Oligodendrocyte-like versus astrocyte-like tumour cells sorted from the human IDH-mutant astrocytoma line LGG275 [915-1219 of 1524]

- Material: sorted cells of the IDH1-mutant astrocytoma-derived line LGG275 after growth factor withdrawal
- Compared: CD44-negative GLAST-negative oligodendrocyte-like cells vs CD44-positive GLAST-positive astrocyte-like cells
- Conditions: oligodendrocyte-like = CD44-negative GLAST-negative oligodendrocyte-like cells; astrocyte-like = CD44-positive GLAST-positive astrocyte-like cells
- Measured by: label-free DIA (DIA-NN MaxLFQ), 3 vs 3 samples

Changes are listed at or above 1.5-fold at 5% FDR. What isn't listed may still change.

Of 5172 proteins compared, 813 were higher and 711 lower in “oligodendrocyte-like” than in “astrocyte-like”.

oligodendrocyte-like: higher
- RPRD1A Regulation of nuclear pre-mRNA domain-containing protein 1A	1.7x, 3/3 agree
- ZFY/ZFX Zinc finger Y-chromosomal protein	1.7x, 3/3 agree
- JMJD6 Bifunctional arginine demethylase and lysyl-hydroxylase JMJD6	1.7x, 3/3 agree
- SPEN Msx2-interacting protein	1.7x, 3/3 agree
- SETD1A Histone-lysine N-methyltransferase SETD1A	1.7x, 3/3 agree
- UBXN7 UBX domain-containing protein 7	1.7x, 3/3 agree
- THOC3 THO complex subunit 3	1.7x, 3/3 agree
- WDR3 WD repeat-containing protein 3	1.7x, 3/3 agree
- PATZ1 POZ-, AT hook-, and zinc finger-containing protein 1	1.7x, 3/3 agree
- SRSF4 Serine/arginine-rich splicing factor 4	1.7x, 3/3 agree
- HNRNPUL1 Heterogeneous nuclear ribonucleoprotein U-like protein 1	1.7x, 3/3 agree
- GATAD2A Transcriptional repressor p66-alpha	1.7x, 3/3 agree
- CXXC1 CXXC-type zinc finger protein 1	1.7x, 3/3 agree
- WDR4 tRNA (guanine-N(7)-)-methyltransferase non-catalytic subunit WDR4	1.7x, 3/3 agree
- NONO Non-POU domain-containing octamer-binding protein	1.7x, 3/3 agree
- SNIP1 Smad nuclear-interacting protein 1	1.7x, 3/3 agree
- THOC7 THO complex subunit 7	1.7x, 3/3 agree
- TRA2B Transformer-2 protein homolog beta	1.7x, 3/3 agree
- SMC3 Structural maintenance of chromosomes protein 3	1.7x, 3/3 agree
- SRSF5 Serine/arginine-rich splicing factor 5	1.7x, 3/3 agree
- PPIL2 RING-type E3 ubiquitin-protein ligase PPIL2	1.7x, 3/3 agree
- BRD4 Bromodomain-containing protein 4	1.7x, 3/3 agree
- SMNDC1 Survival of motor neuron-related-splicing factor 30	1.7x, 3/3 agree
- MSH2 DNA mismatch repair protein Msh2	1.7x, 3/3 agree
- RPS19BP1 Active regulator of SIRT1	1.7x, 3/3 agree
- GEMIN4 Gem-associated protein 4	1.7x, 3/3 agree
- BRSK2 Serine/threonine-protein kinase BRSK2	1.7x, 3/3 agree
- TCERG1 Transcription elongation regulator 1	1.7x, 3/3 agree
- CREBBP CREB-binding protein	1.7x, 3/3 agree
- CDKN2AIP CDKN2A-interacting protein	1.7x, 3/3 agree
- ELOA Elongin-A	1.7x, 3/3 agree
- EXOSC7 Exosome complex component RRP42	1.7x, 3/3 agree
- SYNCRIP Heterogeneous nuclear ribonucleoprotein Q	1.7x, 3/3 agree
- XRCC6 X-ray repair cross-complementing protein 6	1.7x, 3/3 agree
- UPF3B Regulator of nonsense transcripts 3B	1.7x, 3/3 agree
- MTREX Exosome RNA helicase MTR4	1.7x, 3/3 agree
- RFTN2 Raftlin-2	1.7x, 3/3 agree
- RTKN Rhotekin	1.7x, 3/3 agree
- SMC1A Structural maintenance of chromosomes protein 1A	1.7x, 3/3 agree
- RSF1 Remodeling and spacing factor 1	1.7x, 3/3 agree
- NXF1 Nuclear RNA export factor 1	1.7x, 3/3 agree
- MAGOH/MAGOHB Protein mago nashi homolog	1.7x, 3/3 agree
- PDF Peptide deformylase, mitochondrial	1.7x, 3/3 agree
- SCAF8 SR-related and CTD-associated factor 8	1.7x, 3/3 agree
- ASH2L Set1/Ash2 histone methyltransferase complex subunit ASH2	1.7x, 3/3 agree
- SMARCC2 SWI/SNF complex subunit SMARCC2	1.7x, 3/3 agree
- DDX21 Nucleolar RNA helicase 2	1.7x, 3/3 agree
- NAA40 N-alpha-acetyltransferase 40	1.7x, 3/3 agree
- XRN2 5'-3' exoribonuclease 2	1.7x, 3/3 agree
- HIRA Protein HIRA	1.7x, 3/3 agree
- HNRNPA1 Heterogeneous nuclear ribonucleoprotein A1	1.7x, 3/3 agree
- TRMT6 tRNA (adenine(58)-N(1))-methyltransferase non-catalytic subunit TRM6	1.7x, 3/3 agree
- SRRM1 Serine/arginine repetitive matrix protein 1	1.7x, 3/3 agree
- HNRNPF Heterogeneous nuclear ribonucleoprotein F	1.7x, 3/3 agree
- RPIA Ribose-5-phosphate isomerase	1.7x, 3/3 agree
- PSIP1 PC4 and SFRS1-interacting protein	1.7x, 3/3 agree
- GPSM1 G-protein-signaling modulator 1	1.7x, 3/3 agree
- YEATS4 YEATS domain-containing protein 4	1.7x, 3/3 agree
- EXOSC6 Exosome complex component MTR3	1.7x, 3/3 agree
- CHD1 Chromodomain-helicase-DNA-binding protein 1	1.7x, 2/2 agree
- RNF2 E3 ubiquitin-protein ligase RING2	1.7x, 3/3 agree
- NHP2 H/ACA ribonucleoprotein complex subunit 2	1.7x, 3/3 agree
- UTP11 Probable U3 small nucleolar RNA-associated protein 11	1.7x, 3/3 agree
- DMAP1 DNA methyltransferase 1-associated protein 1	1.7x, 3/3 agree
- CBX5 Chromobox protein homolog 5	1.7x, 3/3 agree
- SRRM2 Serine/arginine repetitive matrix protein 2	1.7x, 3/3 agree
- HMGN1 Non-histone chromosomal protein HMG-14	1.7x, 3/3 agree
- RXRB Retinoic acid receptor RXR-beta	1.7x, 3/3 agree
- CHD4 Chromodomain-helicase-DNA-binding protein 4	1.7x, 3/3 agree
- BUD31 Protein BUD31 homolog	1.7x, 3/3 agree
- RNF40 E3 ubiquitin-protein ligase BRE1B	1.7x, 3/3 agree
- XRCC4 DNA repair protein XRCC4	1.7x, 3/3 agree
- KAT2B Histone acetyltransferase KAT2B	1.7x, 3/3 agree
- ZKSCAN8 Zinc finger protein with KRAB and SCAN domains 8	1.7x, 3/3 agree
- RFC5 Replication factor C subunit 5	1.7x, 3/3 agree
- DSN1 Kinetochore-associated protein DSN1 homolog	1.7x, 3/3 agree
- RALY RNA-binding protein Raly	1.7x, 3/3 agree
- NTHL1 Endonuclease III-like protein 1	1.7x, 3/3 agree
- RNF20 E3 ubiquitin-protein ligase BRE1A	1.7x, 3/3 agree
- SMARCB1 SWI/SNF-related matrix-associated actin-dependent regulator of chromatin subfamily B member 1	1.7x, 3/3 agree
- SF3B3 Splicing factor 3B subunit 3	1.7x, 3/3 agree
- KHDRBS1 KH domain-containing, RNA-binding, signal transduction-associated protein 1	1.7x, 3/3 agree
- ACTL6A Actin-like protein 6A	1.7x, 3/3 agree
- AGO2 Protein argonaute-2	1.7x, 3/3 agree
- ACSL1 Long-chain-fatty-acid--CoA ligase 1	1.7x, 3/3 agree
- MED15 Mediator of RNA polymerase II transcription subunit 15	1.7x, 3/3 agree
- SP3 Transcription factor Sp3	1.7x, 3/3 agree
- SELENOH Selenoprotein H	1.7x, 3/3 agree
- MTCL2 Microtubule cross-linking factor 2	1.7x, 3/3 agree
- SART3 Spliceosome associated factor 3, U4/U6 recycling protein	1.7x, 3/3 agree
- EIF4A3 Eukaryotic initiation factor 4A-III	1.7x, 3/3 agree
- HNRNPA3 Heterogeneous nuclear ribonucleoprotein A3	1.7x, 3/3 agree
- RBM4B RNA-binding protein 4B	1.7x, 3/3 agree
- H2AZ1/H2AZ2 Histone H2A.Z	1.7x, 3/3 agree
- UTP14A U3 small nucleolar RNA-associated protein 14 homolog A	1.7x, 3/3 agree
- SNRNP70 U1 small nuclear ribonucleoprotein 70 kDa	1.7x, 3/3 agree
- CIRBP Cold-inducible RNA-binding protein	1.7x, 3/3 agree
- APEX1 DNA repair nuclease/redox regulator APEX1	1.7x, 3/3 agree
- IMP3 U3 small nucleolar ribonucleoprotein protein IMP3	1.7x, 3/3 agree
- RAD21 Double-strand-break repair protein rad21 homolog	1.7x, 3/3 agree
- XAB2 Pre-mRNA-splicing factor SYF1	1.7x, 3/3 agree
- RBM10 RNA-binding protein 10	1.7x, 3/3 agree
- INTS8 Integrator complex subunit 8	1.7x, 3/3 agree
- KIN DNA/RNA-binding protein KIN17	1.7x, 3/3 agree
- SARNP SAP domain-containing ribonucleoprotein	1.7x, 3/3 agree
- CPSF3 Cleavage and polyadenylation specificity factor subunit 3	1.7x, 3/3 agree
- PWP2 Periodic tryptophan protein 2 homolog	1.7x, 3/3 agree
- THOC6 THO complex subunit 6	1.7x, 3/3 agree
- ZCCHC24 Zinc finger CCHC domain-containing protein 24	1.7x, 3/3 agree
- TRRAP Transformation/transcription domain-associated protein	1.7x, 3/3 agree
- ERCC2 General transcription and DNA repair factor IIH helicase subunit XPD	1.7x, 3/3 agree
- TLE3 Transducin-like enhancer protein 3	1.7x, 3/3 agree
- SMARCA4 SWI/SNF-related matrix-associated actin-dependent regulator of chromatin subfamily A member 4	1.7x, 3/3 agree
- RFC2 Replication factor C subunit 2	1.7x, 3/3 agree
- HNRNPLL Heterogeneous nuclear ribonucleoprotein L-like	1.7x, 3/3 agree
- NOM1 Nucleolar MIF4G domain-containing protein 1	1.7x, 3/3 agree
- PRPF40A Pre-mRNA-processing factor 40 homolog A	1.7x, 3/3 agree
- BUD13 BUD13 homolog	1.7x, 3/3 agree
- PIN4 Peptidyl-prolyl cis-trans isomerase NIMA-interacting 4	1.7x, 3/3 agree
- TUBB Tubulin beta chain	1.7x, 3/3 agree
- ERCC3 General transcription and DNA repair factor IIH helicase/translocase subunit XPB	1.7x, 3/3 agree
- RRP1 Ribosomal RNA processing protein 1 homolog A	1.7x, 3/3 agree
- TASOR2 Protein TASOR 2	1.6x, 3/3 agree
- TMEM70 Transmembrane protein 70, mitochondrial	1.6x, 3/3 agree
- RPA2 Replication protein A 32 kDa subunit	1.6x, 3/3 agree
- UBE2E2 Ubiquitin-conjugating enzyme E2 E2	1.6x, 3/3 agree
- HNRNPM Heterogeneous nuclear ribonucleoprotein M	1.6x, 3/3 agree
- RBM28 RNA-binding protein 28	1.6x, 3/3 agree
- EPN2 Epsin-2	1.6x, 3/3 agree
- GTF2H4 General transcription factor IIH subunit 4	1.6x, 3/3 agree
- CD2BP2 CD2 antigen cytoplasmic tail-binding protein 2	1.6x, 3/3 agree
- REPIN1 DNA-binding protein REPIN1	1.6x, 3/3 agree
- IK Protein Red	1.6x, 3/3 agree
- CWC27 Spliceosome-associated protein CWC27 homolog	1.6x, 3/3 agree
- SMAP Small acidic protein	1.6x, 3/3 agree
- PRPF39 Pre-mRNA-processing factor 39	1.6x, 3/3 agree
- POU3F2 POU domain, class 3, transcription factor 2	1.6x, 3/3 agree
- NCS1 Neuronal calcium sensor 1	1.6x, 2/2 agree
- HMGN2 Non-histone chromosomal protein HMG-17	1.6x, 3/3 agree
- SPIN1 Spindlin-1	1.6x, 3/3 agree
- CENPB Major centromere autoantigen B	1.6x, 3/3 agree
- VIRMA Protein virilizer homolog	1.6x, 3/3 agree
- WTAP Pre-mRNA-splicing regulator WTAP	1.6x, 3/3 agree
- CTBP1 C-terminal-binding protein 1	1.6x, 3/3 agree
- CDK13 Cyclin-dependent kinase 13	1.6x, 3/3 agree
- BCCIP BRCA2 and CDKN1A-interacting protein	1.6x, 3/3 agree
- IRF2BPL Probable E3 ubiquitin-protein ligase IRF2BPL	1.6x, 3/3 agree
- GTF2H1 General transcription factor IIH subunit 1	1.6x, 3/3 agree
- ITPRIP Inositol 1,4,5-trisphosphate receptor-interacting protein	1.6x, 3/3 agree
- THYN1 Thymocyte nuclear protein 1	1.6x, 3/3 agree
- SUDS3 Sin3 histone deacetylase corepressor complex component SDS3	1.6x, 3/3 agree
- SET Protein SET	1.6x, 3/3 agree
- ALYREF THO complex subunit 4	1.6x, 3/3 agree

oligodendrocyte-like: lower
- SNTB1 Beta-1-syntrophin	1.8x, 3/3 agree
- ATL3 Atlastin-3	1.8x, 3/3 agree
- ESYT1 Extended synaptotagmin-1	1.8x, 3/3 agree
- PGRMC2 Membrane-associated progesterone receptor component 2	1.8x, 3/3 agree
- TRIAP1 TP53-regulated inhibitor of apoptosis 1	1.8x, 2/2 agree
- CTNNA1 Catenin alpha-1	1.8x, 3/3 agree
- HSD17B12 Very-long-chain 3-oxoacyl-CoA reductase	1.8x, 3/3 agree
- CIAO2A Cytosolic iron-sulfur assembly component 2A	1.8x, 3/3 agree
- COMMD9 COMM domain-containing protein 9	1.7x, 3/3 agree
- AKAP1 A-kinase anchor protein 1, mitochondrial	1.7x, 3/3 agree
- TPP1 Tripeptidyl-peptidase 1	1.7x, 3/3 agree
- FAM234A Protein FAM234A	1.7x, 3/3 agree
- TMEM35B Transmembrane protein 35B	1.7x, 3/3 agree
- CRTC3 CREB-regulated transcription coactivator 3	1.7x, 3/3 agree
- SPTBN1 Spectrin beta chain, non-erythrocytic 1	1.7x, 3/3 agree
- GALNT2 Polypeptide N-acetylgalactosaminyltransferase 2	1.7x, 3/3 agree
- ACTB/ACTG1 Actin, cytoplasmic 1	1.7x, 3/3 agree
- SCRN2 Secernin-2	1.7x, 3/3 agree
- ALDOA Fructose-bisphosphate aldolase A	1.7x, 3/3 agree
- PKM Pyruvate kinase PKM	1.7x, 3/3 agree
- HLA-A HLA class I histocompatibility antigen, A alpha chain	1.7x, 3/3 agree
- MAPK3 Mitogen-activated protein kinase 3	1.7x, 3/3 agree
- THUMPD3 tRNA (guanine(6)-N(2))-methyltransferase THUMP3	1.7x, 3/3 agree
- ANXA5 Annexin A5	1.7x, 3/3 agree
- TMEM175 Endosomal/lysosomal proton channel TMEM175	1.7x, 3/3 agree
- RABAC1 Prenylated Rab acceptor protein 1	1.7x, 3/3 agree
- AMFR E3 ubiquitin-protein ligase AMFR	1.7x, 3/3 agree
- ITGB8 Integrin beta-8	1.7x, 3/3 agree
- DHRS1 Dehydrogenase/reductase SDR family member 1	1.7x, 3/3 agree
- MICAL3 [F-actin]-monooxygenase MICAL3	1.7x, 3/3 agree
- C18orf32 UPF0729 protein C18orf32	1.7x, 2/2 agree
- ARL6IP1 ADP-ribosylation factor-like protein 6-interacting protein 1	1.7x, 3/3 agree
- PCDHGC3 Protocadherin gamma-C3	1.7x, 3/3 agree
- CALR Calreticulin	1.7x, 3/3 agree
- FMNL2 Formin-like protein 2	1.7x, 3/3 agree
- PEPD Xaa-Pro dipeptidase	1.7x, 3/3 agree
- RAB18 Ras-related protein Rab-18	1.7x, 3/3 agree
- PTPRA Receptor-type tyrosine-protein phosphatase alpha	1.7x, 3/3 agree
- RAP1A Ras-related protein Rap-1A	1.7x, 3/3 agree
- HMGCL Hydroxymethylglutaryl-CoA lyase, mitochondrial	1.7x, 3/3 agree
- CDC42 Cell division control protein 42 homolog	1.7x, 3/3 agree
- DIPK2A Divergent protein kinase domain 2A	1.7x, 3/3 agree
- STUB1 E3 ubiquitin-protein ligase CHIP	1.7x, 3/3 agree
- ARHGAP5 Rho GTPase-activating protein 5	1.7x, 3/3 agree
- SESN3 Sestrin-3	1.7x, 3/3 agree
- RAP1GDS1 Rap1 GTPase-GDP dissociation stimulator 1	1.7x, 3/3 agree
- HEBP1 Heme-binding protein 1	1.7x, 3/3 agree
- COTL1 Coactosin-like protein	1.7x, 3/3 agree
- MACF1 Microtubule-actin cross-linking factor 1, isoforms 1/2/3/4/5	1.7x, 3/3 agree
- ERAP1 Endoplasmic reticulum aminopeptidase 1	1.7x, 3/3 agree
- BBS2 BBSome complex member BBS2	1.7x, 3/3 agree
- CLUH Clustered mitochondria protein homolog	1.7x, 3/3 agree
- BCAP29 B-cell receptor-associated protein 29	1.7x, 3/3 agree
- LNPK Endoplasmic reticulum junction formation protein lunapark	1.7x, 3/3 agree
- SLC12A4 Solute carrier family 12 member 4	1.7x, 3/3 agree
- SLC27A1 Long-chain fatty acid transport protein 1	1.7x, 3/3 agree
- ACSL3 Fatty acid CoA ligase Acsl3	1.7x, 3/3 agree
- BCAP31 B-cell receptor-associated protein 31	1.7x, 3/3 agree
- FARP2 FERM, ARHGEF and pleckstrin domain-containing protein 2	1.7x, 3/3 agree
- SDSL Serine dehydratase-like	1.7x, 3/3 agree
- KIFAP3 Kinesin-associated protein 3	1.7x, 3/3 agree
- PLOD1 Procollagen-lysine,2-oxoglutarate 5-dioxygenase 1	1.7x, 2/2 agree
- KLHL22 Kelch-like protein 22	1.7x, 3/3 agree
- IFIT3 Interferon-induced protein with tetratricopeptide repeats 3	1.7x, 3/3 agree
- SAT2 Thialysine N-epsilon-acetyltransferase	1.7x, 3/3 agree
- PCDHGA10 Protocadherin gamma-A10	1.7x, 3/3 agree
- RNF7 RING-box protein 2	1.6x, 3/3 agree
- ABHD4 (Lyso)-N-acylphosphatidylethanolamine lipase	1.6x, 3/3 agree
- HIGD2A HIG1 domain family member 2A, mitochondrial	1.6x, 3/3 agree
- ALDH7A1 Alpha-aminoadipic semialdehyde dehydrogenase	1.6x, 3/3 agree
- GLDC Glycine dehydrogenase (decarboxylating), mitochondrial	1.6x, 3/3 agree
- TPMT Thiopurine S-methyltransferase	1.6x, 3/3 agree
- SYT11 Synaptotagmin-11	1.6x, 3/3 agree
- PEX16 Peroxisomal membrane protein PEX16	1.6x, 3/3 agree
- CHMP4B Charged multivesicular body protein 4b	1.6x, 3/3 agree
- EPN1 Epsin-1	1.6x, 3/3 agree
- SELENOO Protein adenylyltransferase SelO, mitochondrial	1.6x, 3/3 agree
- GMPR2 GMP reductase 2	1.6x, 3/3 agree
- KYAT3 Kynurenine--oxoglutarate transaminase 3	1.6x, 3/3 agree
- ERC1 ELKS/Rab6-interacting/CAST family member 1	1.6x, 3/3 agree
- CAPN2 Calpain-2 catalytic subunit	1.6x, 3/3 agree
- KIF21A Kinesin-like protein KIF21A	1.6x, 3/3 agree
- GRIA2 Glutamate receptor 2	1.6x, 3/3 agree
- OXR1 Oxidation resistance protein 1	1.6x, 3/3 agree
- MMS19 MMS19 nucleotide excision repair protein homolog	1.6x, 3/3 agree
- HECTD3 E3 ubiquitin-protein ligase HECTD3	1.6x, 3/3 agree
- FKBP8 Peptidyl-prolyl cis-trans isomerase FKBP8	1.6x, 3/3 agree
- SUFU Suppressor of fused homolog	1.6x, 3/3 agree
- CPT1A Carnitine O-palmitoyltransferase 1, liver isoform	1.6x, 3/3 agree
- ATP5F1D ATP synthase F(1) complex subunit delta, mitochondrial	1.6x, 3/3 agree
- STAT3 Signal transducer and activator of transcription 3	1.6x, 3/3 agree
- ILK Scaffold protein ILK	1.6x, 3/3 agree
- EXOG Nuclease EXOG, mitochondrial	1.6x, 3/3 agree
- RAB12 Ras-related protein Rab-12	1.6x, 3/3 agree
- INPP4A Inositol polyphosphate-4-phosphatase type I A	1.6x, 3/3 agree
- GNPAT Dihydroxyacetone phosphate acyltransferase	1.6x, 3/3 agree
- NPTN Neuroplastin	1.6x, 3/3 agree
- DHRS7B Dehydrogenase/reductase SDR family member 7B	1.6x, 3/3 agree
- TBK1 Serine/threonine-protein kinase TBK1	1.6x, 3/3 agree
- LARS2 Leucine--tRNA ligase, mitochondrial	1.6x, 3/3 agree
- DDT D-dopachrome decarboxylase	1.6x, 3/3 agree
- CYB5R1 NADH-cytochrome b5 reductase 1	1.6x, 3/3 agree
- RAB31 Ras-related protein Rab-31	1.6x, 3/3 agree
- DNASE2 Deoxyribonuclease-2-alpha	1.6x, 3/3 agree
- RPUSD3 Mitochondrial mRNA pseudouridine synthase RPUSD3	1.6x, 3/3 agree
- GNA12 Guanine nucleotide-binding protein subunit alpha-12	1.6x, 3/3 agree
- TAGLN2 Transgelin-2	1.6x, 3/3 agree
- NLRX1 NLR family member X1	1.6x, 3/3 agree
- RUFY1 RUN and FYVE domain-containing protein 1	1.6x, 3/3 agree
- SLAIN1 SLAIN motif-containing protein 1	1.6x, 3/3 agree
- RAB3GAP1 Rab3 GTPase-activating protein catalytic subunit	1.6x, 3/3 agree
- RILPL1 RILP-like protein 1	1.6x, 3/3 agree
- BCAN Brevican core protein	1.6x, 3/3 agree
- CORO1B Coronin-1B	1.6x, 3/3 agree
- NR3C1 Glucocorticoid receptor	1.6x, 3/3 agree
- UGP2 UTP--glucose-1-phosphate uridylyltransferase	1.6x, 3/3 agree
- SLC3A2 Amino acid transporter heavy chain SLC3A2	1.6x, 3/3 agree
- GALC Galactocerebrosidase	1.6x, 3/3 agree
- TAP2 Antigen peptide transporter 2	1.6x, 3/3 agree
- LPCAT1 Lysophosphatidylcholine acyltransferase 1	1.6x, 3/3 agree
- TUBB2A Tubulin beta-2A chain	1.6x, 3/3 agree
- NDUFAF6 NADH dehydrogenase (ubiquinone) complex I, assembly factor 6	1.6x, 3/3 agree
- NDRG2 Protein NDRG2	1.6x, 3/3 agree
- PRKAR2B cAMP-dependent protein kinase type II-beta regulatory subunit	1.6x, 3/3 agree
- GYS1 Glycogen [starch] synthase, muscle	1.6x, 3/3 agree
- MANBA Beta-mannosidase	1.6x, 3/3 agree
- POLD1 DNA polymerase delta catalytic subunit	1.6x, 3/3 agree
- TOR1AIP2 Torsin-1A-interacting protein 2	1.6x, 3/3 agree
- ADCK1 AarF domain-containing protein kinase 1	1.6x, 3/3 agree
- CDC42EP1 Cdc42 effector protein 1	1.6x, 2/2 agree
- NUTF2 Nuclear transport factor 2	1.6x, 3/3 agree
- NAXD ATP-dependent (S)-NAD(P)H-hydrate dehydratase	1.6x, 3/3 agree
- ANKMY2 Ankyrin repeat and MYND domain-containing protein 2	1.6x, 3/3 agree
- DPP8 Dipeptidyl peptidase 8	1.6x, 3/3 agree
- NIPSNAP3A Protein NipSnap homolog 3A	1.6x, 3/3 agree
- PACSIN2 Protein kinase C and casein kinase substrate in neurons protein 2	1.6x, 3/3 agree
- ISOC2 Isochorismatase domain-containing protein 2	1.6x, 3/3 agree
- ABCB6 ATP-binding cassette sub-family B member 6	1.6x, 3/3 agree
- PEX11B Peroxisomal membrane protein 11B	1.6x, 3/3 agree
- NIPSNAP1 Protein NipSnap homolog 1	1.6x, 3/3 agree
- PLGRKT Plasminogen receptor (KT)	1.6x, 3/3 agree
- SLC35F6 Solute carrier family 35 member F6	1.6x, 3/3 agree
- MTTP Microsomal triglyceride transfer protein large subunit	1.6x, 3/3 agree
- GNA13 Guanine nucleotide-binding protein subunit alpha-13	1.6x, 3/3 agree
- IDH1 Isocitrate dehydrogenase [NADP] cytoplasmic	1.6x, 3/3 agree
- MBOAT7 Membrane-bound acylglycerophosphatidylinositol O-acyltransferase MBOAT7	1.6x, 3/3 agree
- UEVLD Ubiquitin-conjugating enzyme E2 variant 3	1.6x, 3/3 agree
- ARL8B ADP-ribosylation factor-like protein 8B	1.6x, 3/3 agree
- GDE1 Glycerophosphodiester phosphodiesterase 1	1.6x, 3/3 agree
- PTPN11 Tyrosine-protein phosphatase non-receptor type 11	1.6x, 3/3 agree
- PYCR2 Pyrroline-5-carboxylate reductase 2	1.6x, 3/3 agree
- CTNND1 Catenin delta-1	1.6x, 3/3 agree